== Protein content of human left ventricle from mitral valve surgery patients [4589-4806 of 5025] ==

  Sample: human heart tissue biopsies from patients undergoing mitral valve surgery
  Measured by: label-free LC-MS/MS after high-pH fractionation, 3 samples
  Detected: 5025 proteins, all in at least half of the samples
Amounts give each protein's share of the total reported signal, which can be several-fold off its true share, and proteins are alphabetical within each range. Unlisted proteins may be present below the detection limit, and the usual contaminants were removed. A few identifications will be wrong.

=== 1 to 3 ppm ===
gene	accession	description
ABCA6	Q8N139	ATP-binding cassette sub-family A member 6
ABCD1	P33897	ATP-binding cassette sub-family D member 1
ABLIM2	Q6H8Q1	Actin-binding LIM protein 2
ADAMTSL3	P82987	ADAMTS-like protein 3
AKAP8	O43823	A-kinase anchor protein 8
AKAP8L	Q9ULX6	A-kinase anchor protein 8-like
ALG9	Q9H6U8	Alpha-1,2-mannosyltransferase ALG9
AP3S1	Q92572	AP-3 complex subunit sigma-1
APOL3	O95236	Apolipoprotein L3
ARAF	ENSP00000290277	A-Raf proto-oncogene, serine/threonine kinase
ARAP1	Q96P48	Arf-GAP with Rho-GAP domain, ANK repeat and PH domain-containing protein 1
ARMC8	Q8IUR7	Armadillo repeat-containing protein 8
ARMCX3	Q9UH62	Armadillo repeat-containing X-linked protein 3
ATP6AP1	Q15904	V-type proton ATPase subunit S1
BPI	P17213	Bactericidal permeability-increasing protein
CADM3	Q8N126	Cell adhesion molecule 3
CCDC92	Q53HC0	Coiled-coil domain-containing protein 92
CDA	P32320	Cytidine deaminase
CDKN2AIP	Q9NXV6	CDKN2A-interacting protein
CDNF	Q49AH0	Cerebral dopamine neurotrophic factor
CPSF3	Q9UKF6	Cleavage and polyadenylation specificity factor subunit 3
CSTF2T	Q9H0L4	Cleavage stimulation factor subunit 2 tau variant
DBH	P09172	Dopamine beta-hydroxylase
DPCD	Q9BVM2	Protein DPCD
EMC4	Q5J8M3	ER membrane protein complex subunit 4
ERBB2	P04626	Receptor tyrosine-protein kinase erbB-2
ERLIN1	O75477	Erlin-1
F13B	P05160	Coagulation factor XIII B chain
F8A1	P23610	40-kDa huntingtin-associated protein
FBXL18	Q96ME1	F-box/LRR-repeat protein 18
GAK	O14976	Cyclin-G-associated kinase
GCFC2	P16383	Intron Large complex component GCFC2
HACD1	B0YJ81	Very-long-chain (3R)-3-hydroxyacyl-CoA dehydratase 1
HTRA1	Q92743	Serine protease HTRA1
ITPRIP	Q8IWB1	Inositol 1,4,5-trisphosphate receptor-interacting protein
LRRC14	Q15048	Leucine-rich repeat-containing protein 14
MAP2K6	P52564	Dual specificity mitogen-activated protein kinase kinase 6
MARK3	P27448	MAP/microtubule affinity-regulating kinase 3
MCRIP2	Q9BUT9	MAPK regulated corepressor interacting protein 2
MICAL1	Q8TDZ2	[F-actin]-monooxygenase MICAL1
MPZ	P25189	Myelin protein P0
NAA30	Q147X3	N-alpha-acetyltransferase 30
NAGA	P17050	Alpha-N-acetylgalactosaminidase
NAPB	ENSP00000482826	N-ethylmaleimide-sensitive factor attachment protein, beta
NCALD	P61601	Neurocalcin-delta
NECTIN2	Q92692	Nectin-2
NME7	Q9Y5B8	Nucleoside diphosphate kinase homolog 7
NUP35	Q8NFH5	Nucleoporin NUP35
NUP37	Q8NFH4	Nucleoporin Nup37
OAS3	Q9Y6K5	2'-5'-oligoadenylate synthase 3
OSBPL6	Q9BZF3	Oxysterol-binding protein-related protein 6
OSTM1	Q86WC4	Osteopetrosis-associated transmembrane protein 1
PAK1	Q13153	Serine/threonine-protein kinase PAK 1
PCOLCE2	Q9UKZ9	Procollagen C-endopeptidase enhancer 2
PCYOX1L	Q8NBM8	Prenylcysteine oxidase 1-like
PEAK1	Q9H792	Inactive tyrosine-protein kinase PEAK1
PKP4	Q99569	Plakophilin-4
PLCB1	Q9NQ66	1-phosphatidylinositol 4,5-bisphosphate phosphodiesterase beta-1
POLR3A	O14802	DNA-directed RNA polymerase III subunit RPC1
PPL	O60437	Periplakin
PRKAB1	Q9Y478	5'-AMP-activated protein kinase subunit beta-1
PROC	P04070	Vitamin K-dependent protein C
RAB3D	O95716	Ras-related protein Rab-3D
RAP2A	P10114	Ras-related protein Rap-2a
RAPGEF2	Q9Y4G8	Rap guanine nucleotide exchange factor 2
RECK	O95980	Reversion-inducing cysteine-rich protein with Kazal motifs
RPS29	P62273	Small ribosomal subunit protein uS14
SEC11A	P67812	Signal peptidase complex catalytic subunit SEC11A
SEC61G	P60059	Protein transport protein Sec61 subunit gamma
SFRP1	Q8N474	Secreted frizzled-related protein 1
SHPK	Q9UHJ6	Sedoheptulokinase
SLC25A10	ENSP00000446242	solute carrier family 25 (mitochondrial carrier
SNX14	Q9Y5W7	Sorting nexin-14
STK25	O00506	Serine/threonine-protein kinase 25
SUPT6H	Q7KZ85	Transcription elongation factor SPT6
SYN2	Q92777	Synapsin-2
TBX20	Q9UMR3	T-box transcription factor TBX20
TDRKH	Q9Y2W6	Tudor and KH domain-containing protein
TRMT1L	Q7Z2T5	tRNA (guanine(27)-N(2))-dimethyltransferase
TTL	Q8NG68	Tubulin--tyrosine ligase
USF2	Q15853	Upstream stimulatory factor 2
USP39	Q53GS9	Ubiquitin carboxyl-terminal hydrolase 39
VTI1A	Q96AJ9	Vesicle transport through interaction with t-SNAREs homolog 1A
WDR18	Q9BV38	WD repeat-containing protein 18
WDR7	Q9Y4E6	WD repeat-containing protein 7
YPEL5	P62699	Protein yippee-like 5
ZBTB20	Q9HC78	Zinc finger and BTB domain-containing protein 20
ZC3H4	Q9UPT8	Zinc finger CCCH domain-containing protein 4
ZC3HAV1L	Q96H79	Zinc finger CCCH-type antiviral protein 1-like
ZNF428	Q96B54	Zinc finger protein 428

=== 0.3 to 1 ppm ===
symbol	accession	description
ABHD12	Q8N2K0	Lysophosphatidylserine lipase ABHD12
ABHD5	ENSP00000390849	abhydrolase domain containing 5
ABTB2	Q8N961	Ankyrin repeat and BTB/POZ domain-containing protein 2
ADPGK	Q9BRR6	ADP-dependent glucokinase
AFAP1L2	Q8N4X5	Actin filament-associated protein 1-like 2
AHCYL2	Q96HN2	Adenosylhomocysteinase 3
ALPL	P05186	Alkaline phosphatase, tissue-nonspecific isozyme
ANO1	Q5XXA6	Anoctamin-1
ARB2A	Q8WUF8	Cotranscriptional regulator ARB2A
ARHGAP31	Q2M1Z3	Rho GTPase-activating protein 31
ARID1A	O14497	AT-rich interactive domain-containing protein 1A
ARMC6	Q6NXE6	Armadillo repeat-containing protein 6
ARMH3	Q5T2E6	Armadillo-like helical domain-containing protein 3
ASH2L	Q9UBL3	Set1/Ash2 histone methyltransferase complex subunit ASH2
ATP2A3	Q93084	Sarcoplasmic/endoplasmic reticulum calcium ATPase 3
ATXN3	ENSP00000478320	ataxin 3
AUP1	Q9Y679	Lipid droplet-regulating VLDL assembly factor AUP1
AZU1	P20160	Azurocidin
BCAR1	P56945	Breast cancer anti-estrogen resistance protein 1
BCAT1	P54687	Branched-chain-amino-acid aminotransferase, cytosolic
BLOC1S1	P78537	Biogenesis of lysosome-related organelles complex 1 subunit 1
BUD31	P41223	Protein BUD31 homolog
C19orf53	Q9UNZ5	Leydig cell tumor 10 kDa protein homolog
C1RL	Q9NZP8	Complement C1r subcomponent-like protein
C2CD5	Q86YS7	C2 domain-containing protein 5
CCPG1	Q9ULG6	Cell cycle progression protein 1
CCZ1/CCZ1B	P86791	Vacuolar fusion protein CCZ1 homolog
CFAP36	Q96G28	Cilia- and flagella-associated protein 36
CGGBP1	Q9UFW8	CGG triplet repeat-binding protein 1
CLCN4	P51793	H(+)/Cl(-) exchange transporter 4
COLEC12	Q5KU26	Collectin-12
CPN1	P15169	Carboxypeptidase N catalytic chain
CRTAP	O75718	Cartilage-associated protein
CTNNAL1	Q9UBT7	Alpha-catulin
CTSS	P25774	Cathepsin S
CXorf38	Q8TB03	Uncharacterized protein CXorf38
CYLD	Q9NQC7	Ubiquitin carboxyl-terminal hydrolase CYLD
DCP1A	Q9NPI6	mRNA-decapping enzyme 1A
DGKA	P23743	Diacylglycerol kinase alpha
DGKZ	Q13574	Diacylglycerol kinase zeta
DLGAP4	Q9Y2H0	Disks large-associated protein 4
DOK7	Q18PE1	Protein Dok-7
EDEM3	Q9BZQ6	ER degradation-enhancing alpha-mannosidase-like protein 3
EFHD2	Q96C19	EF-hand domain-containing protein D2
ENTPD5	O75356	Nucleoside diphosphate phosphatase ENTPD5
FCGR3A	ENSP00000356946	Fc fragment of IgG, low affinity IIIa, receptor (CD16a)
FEN1	P39748	Flap endonuclease 1
FYN	P06241	Tyrosine-protein kinase Fyn
GAR1	Q9NY12	H/ACA ribonucleoprotein complex subunit 1
GHDC	Q8N2G8	GH3 domain-containing protein
GPLD1	P80108	Phosphatidylinositol-glycan-specific phospholipase D
GRB10	Q13322	Growth factor receptor-bound protein 10
GTF2F1	P35269	General transcription factor IIF subunit 1
GTF3C5	Q9Y5Q8	General transcription factor 3C polypeptide 5
HGFAC	ENSP00000421801	HGF activator
HIF1AN	Q9NWT6	Hypoxia-inducible factor 1-alpha inhibitor
IFI35	P80217	Interferon-induced 35 kDa protein
IGF2	P01344	Insulin-like growth factor 2
IGFBP3	P17936	Insulin-like growth factor-binding protein 3
IGFBP4	P22692	Insulin-like growth factor-binding protein 4
KCNAB2	Q13303	Voltage-gated potassium channel subunit beta-2
KCTD21	Q4G0X4	BTB/POZ domain-containing protein KCTD21
LAGE3	Q14657	EKC/KEOPS complex subunit LAGE3
LIPA	P38571	Lysosomal acid lipase/cholesteryl ester hydrolase
LPCAT1	Q8NF37	Lysophosphatidylcholine acyltransferase 1
LPIN3	Q9BQK8	Phosphatidate phosphatase LPIN3
MAEA	Q7L5Y9	E3 ubiquitin-protein transferase MAEA
MBLAC1	A4D2B0	Metallo-beta-lactamase domain-containing protein 1
MED4	Q9NPJ6	Mediator of RNA polymerase II transcription subunit 4
METTL13	Q8N6R0	eEF1A lysine and N-terminal methyltransferase
METTL14	Q9HCE5	N(6)-adenosine-methyltransferase non-catalytic subunit METTL14
MGST2	Q99735	Microsomal glutathione S-transferase 2
MORF4L1	Q9UBU8	Mortality factor 4-like protein 1
MYO1E	Q12965	Unconventional myosin-Ie
NCF2	P19878	Neutrophil cytosol factor 2
NCKIPSD	Q9NZQ3	NCK-interacting protein with SH3 domain
NECAP2	Q9NVZ3	Adaptin ear-binding coat-associated protein 2
NKIRAS2	Q9NYR9	NF-kappa-B inhibitor-interacting Ras-like protein 2
NMNAT1	Q9HAN9	Nicotinamide/nicotinic acid mononucleotide adenylyltransferase 1
NMRAL1	Q9HBL8	NmrA-like family domain-containing protein 1
NMT2	O60551	Glycylpeptide N-tetradecanoyltransferase 2
NOP2	P46087	28S rRNA (cytosine(4447)-C(5))-methyltransferase
NR2C2AP	Q86WQ0	Nuclear receptor 2C2-associated protein
NRBP2	Q9NSY0	Nuclear receptor-binding protein 2
OARD1	Q9Y530	ADP-ribose glycohydrolase OARD1
OAS2	P29728	2'-5'-oligoadenylate synthase 2
OSBPL11	Q9BXB4	Oxysterol-binding protein-related protein 11
PARP14	Q460N5	Protein mono-ADP-ribosyltransferase PARP14
PDE5A	O76074	cGMP-specific 3',5'-cyclic phosphodiesterase
PEBP4	Q96S96	Phosphatidylethanolamine-binding protein 4
PLPP3	O14495	Phospholipid phosphatase 3
PLXNB1	O43157	Plexin-B1
POLR2J/POLR2J3	P52435	DNA-directed RNA polymerase II subunit RPB11-a
PPP1R3F	Q6ZSY5	Protein phosphatase 1 regulatory subunit 3F
PRMT3	O60678	Protein arginine N-methyltransferase 3
PRPS2	P11908	Ribose-phosphate pyrophosphokinase 2
PTP4A3	O75365	Protein tyrosine phosphatase type IVA 3
QRICH1	Q2TAL8	Transcriptional regulator QRICH1
RAB11FIP1	Q6WKZ4	Rab11 family-interacting protein 1
RASA1	P20936	Ras GTPase-activating protein 1
RASAL2	Q9UJF2	Ras GTPase-activating protein nGAP
RBM22	Q9NW64	Pre-mRNA-splicing factor RBM22
RING1	Q06587	E3 ubiquitin-protein ligase RING1
RRS1	Q15050	Ribosome biogenesis regulatory protein homolog
SHARPIN	Q9H0F6	Sharpin
SLC25A40	Q8TBP6	Mitochondrial glutathione transporter SLC25A40
SLC44A1	Q8WWI5	Choline transporter-like protein 1
SRC	P12931	Proto-oncogene tyrosine-protein kinase Src
SRP19	P09132	Signal recognition particle 19 kDa protein
SSRP1	Q08945	FACT complex subunit SSRP1
STK11	Q15831	Serine/threonine-protein kinase STK11
STX2	P32856	Syntaxin-2
SYN1	P17600	Synapsin-1
TANK	Q92844	TRAF family member-associated NF-kappa-B activator
THG1L	Q9NWX6	Probable tRNA(His) guanylyltransferase
TIA1	P31483	Cytotoxic granule associated RNA binding protein TIA1
TNFAIP2	Q03169	Tumor necrosis factor alpha-induced protein 2
TNFAIP8L3	Q5GJ75	Tumor necrosis factor alpha-induced protein 8-like protein 3
TSPAN14	Q8NG11	Tetraspanin-14
UBAP1	Q9NZ09	Ubiquitin-associated protein 1
UBAP2	Q5T6F2	Ubiquitin-associated protein 2
UBE2L6	O14933	Ubiquitin/ISG15-conjugating enzyme E2 L6
UNC119B	A6NIH7	Protein unc-119 homolog B
VKORC1L1	Q8N0U8	Vitamin K epoxide reductase complex subunit 1-like protein 1
WDR41	Q9HAD4	WD repeat-containing protein 41
WDR73	Q6P4I2	Integrator complex assembly factor WDR73
ZDHHC5	Q9C0B5	Palmitoyltransferase ZDHHC5
ZFYVE21	Q9BQ24	Zinc finger FYVE domain-containing protein 21